## DPM1, Dolichol-phosphate mannosyltransferase in Saccharomyces cerevisiae [P14020]

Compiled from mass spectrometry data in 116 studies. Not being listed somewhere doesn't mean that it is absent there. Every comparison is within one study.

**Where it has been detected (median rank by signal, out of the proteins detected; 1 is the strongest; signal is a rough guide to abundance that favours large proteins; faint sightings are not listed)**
• meiotic cells: no. 250 of 2600 (1 study)
• cultured cells: no. 340 of 2800 (89 studies, middle half 280 to 450)
• colonies: no. 380 of 2500 (1 study)
• yeast bread (Triticum aestivum with Saccharomyces cerevisiae): no. 760 of 1400 (1 study)

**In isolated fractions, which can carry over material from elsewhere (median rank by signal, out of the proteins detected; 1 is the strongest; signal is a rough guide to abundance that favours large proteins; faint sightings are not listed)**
• cultured cells, ER membranes, Rtn1 immunoisolation: no. 3 of 1600 (1 study)
• cultured cells, ER membranes, Elo3 immunoisolation: no. 34 of 2100 (1 study)
• cultured cells, vacuolar membrane: no. 82 of 2600 (1 study)
• cultured cells, carbonate-washed membranes: no. 91 of 2900 (1 study)
• cultured cells, vacuoles: no. 100 of 1600 (4 studies, 91 to 210)
• cultured cells, 6,000 g pellet: no. 160 of 4000 (1 study)
• cultured cells, 1,000 g pellet: no. 170 of 3900 (1 study)
• cultured cells, 3,000 g pellet: no. 190 of 3900 (1 study)
• cultured cells, mitochondria: no. 170 of 2700 (6 studies, 54 to 310)
• cultured cells, nucleus: no. 190 of 3400 (2 studies, 150 to 240)
• cultured cells, 12,000 g pellet: no. 200 of 3600 (1 study)
• cultured cells, insoluble fraction: no. 200 of 3000 (2 studies, 180 to 220)
• cultured cells, 24,000 g pellet: no. 340 of 3400 (1 study)
• cultured cells, crude membranes: no. 380 of 3500 (1 study)
• cultured cells, soluble fraction: no. 310 of 1500 (2 studies, 270 to 350)
• cultured cells, pellet fraction (high molecular weight complexes): no. 240 of 830 (1 study)
• cultured cells, ribosomes: no. 410 of 1900 (1 study)
• cultured cells, chromatin: no. 950 of 4300 (2 studies, 680 to 1200)

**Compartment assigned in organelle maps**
• endoplasmic reticulum: yeast cells

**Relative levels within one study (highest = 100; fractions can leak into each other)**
• fractions of cultured cells: ER membranes, Rtn1 immunoisolation 100, carbonate-washed membranes 10, crude membranes 4, whole 2
• fractions of cultured cells: 100 kDa filter retentate 100, 50 kDa filter retentate 13, 30 kDa filter retentate 13
• fractions of cultured cells: 3,000 g pellet 100, 1,000 g pellet 98, 6,000 g pellet 77, 12,000 g pellet 55, down to cytosol 1

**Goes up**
• wild-type Saccharomyces cerevisiae cells grown in SCD medium | tunicamycin (4 h) vs untreated | 2.1× (n=4)
• sucrose gradient fractions of formaldehyde-crosslinked cytoplasmic extracts from Saccharomyces cerevisiae BY4741 cells | 10 mM 3-AT (15 min) vs untreated, monosome fraction | 1.8× (n=4)
• Saccharomyces cerevisiae cells | ethanol vs glucose as carbon source, wild type | 1.5× (n=4)

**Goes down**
• clarified lysate of Saccharomyces cerevisiae BY4742 cells from log-phase culture | desiccated and rehydrated soluble fraction vs total lysate | 2.3× (n=3)

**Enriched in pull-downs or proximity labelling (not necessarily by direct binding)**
• cobalt-affinity pull-downs from UV-irradiated Saccharomyces cerevisiae W303 cells | His-Hsc82 pull-down vs untagged strain pull-down | 3× (n=3)
• anti-ALFA pull-downs from Saccharomyces cerevisiae cells | ALFA-tagged Lcb1 pull-down vs untagged control pull-down | 4.8× (n=3)
• anti-ALFA pull-downs from Saccharomyces cerevisiae cells | ALFA-tagged Lcb1 lacking transmembrane helix 1 pull-down vs untagged control pull-down | 5.8× (n=3)
• streptavidin pull-downs of biotinylated proteins from isolated mitochondria of Saccharomyces cerevisiae | intermembrane space APEX vs no APEX, wild type | quantified only in WT IMS-APEX (n=4)

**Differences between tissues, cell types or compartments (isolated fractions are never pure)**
• Saccharomyces cerevisiae cells expressing Elo3 bait grown in SCD complete medium | Elo3-isolated ER membranes vs whole cell lysate | 20× higher (n=3)
• Saccharomyces cerevisiae cells expressing Rtn1 bait grown in SCD complete medium | Rtn1-isolated ER membranes vs whole cell lysate | 25× higher (n=3)